== Rattus norvegicus Serpin B6 (Serpinb6a) ==

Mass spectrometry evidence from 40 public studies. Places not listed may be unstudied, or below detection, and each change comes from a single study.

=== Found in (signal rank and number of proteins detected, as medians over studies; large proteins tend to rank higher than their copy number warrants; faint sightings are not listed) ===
- intestinal fluid | rank 56 of 480 (1 study)
- neurointermediate lobe of pituitary | rank 250 of 7000 (1 study)
- lung | rank 380 of 7600 (2 studies, 150 to 620)
- astrocytes | rank 160 of 780 (1 study)
- cochlea | rank 290 of 2000 (1 study)
- PC12 cells | rank 400 of 3700 (2 studies, 340 to 470)
- glomerulus | rank 550 of 6200 (1 study)
- heart left ventricle | rank 440 of 3300 (2 studies, 400 to 470)
- heart | rank 630 of 4600 (5 studies, 430 to 730)
- submandibular gland | rank 680 of 4700 (1 study)
- trigeminal ganglion | rank 710 of 4800 (1 study)
- cardiomyocyte-neuron co-culture | rank 640 of 2500 (1 study)
- bone marrow mesenchymal stromal cells | rank 1200 of 7300 (1 study)
- C6 cells | rank 410 of 770 (1 study)
- kidney tubules | rank 1200 of 5900 (1 study)
- INS-1E cells | rank 1300 of 6300 (2 studies, 1100 to 1600)
- kidney | rank 1500 of 6200 (4 studies, 1100 to 1700)
- spinal cord | rank 1600 of 6700 (2 studies, 1200 to 2100)
- colon | rank 860 of 1800 (1 study)
- heart primordium | rank 1800 of 7200 (1 study)
- skeletal muscle | rank 1200 of 3400 (1 study)
- cardiomyocytes | rank 1300 of 4000 (1 study)
- primitive heart tube | rank 2000 of 7100 (1 study)
- testis | rank 1700 of 4400 (2 studies, 1600 to 1700)
- biotube graft | rank 1000 of 1600 (1 study)
- hippocampus | rank 2400 of 8000 (3 studies, 1500 to 3200)
- liver | rank 2100 of 4100 (4 studies, 1300 to 2500)
- brain | rank 2200 of 3900 (3 studies, 1900 to 2700)
- cerebellar white matter | rank 2600 of 4900 (1 study)
- NR8383 cells | rank 3200 of 6000 (1 study)
- cerebellum molecular layer | rank 3300 of 5100 (1 study)

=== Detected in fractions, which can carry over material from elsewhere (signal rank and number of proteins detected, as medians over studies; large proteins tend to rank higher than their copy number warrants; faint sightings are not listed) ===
- INS-1E cells, cytoplasm | rank 510 of 6800 (1 study)

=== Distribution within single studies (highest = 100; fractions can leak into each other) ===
- lung 100, skeletal muscle 41, kidney 36, testis 32
- fractions of INS-1E cells: cytoplasm 100, whole 33, membranes 2, nucleus 1

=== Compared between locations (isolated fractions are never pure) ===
- Rattus norvegicus | C6 glioma cells vs astrocytes | 2.7× lower (n=11)
- Rattus norvegicus INS-1E cells | cytoplasm vs total lysate | 2.4× higher (n=3)
- Rattus norvegicus INS-1E cells | membrane fraction vs total lysate | 25× lower (n=3)
- Rattus norvegicus INS-1E cells | nucleus vs total lysate | 24× lower (n=3)
- Rattus norvegicus | tubules vs glomeruli, after ex vivo perifusion | 3× lower (n=3)
- Rattus norvegicus | lung vs kidney | 2.6× higher (n=4)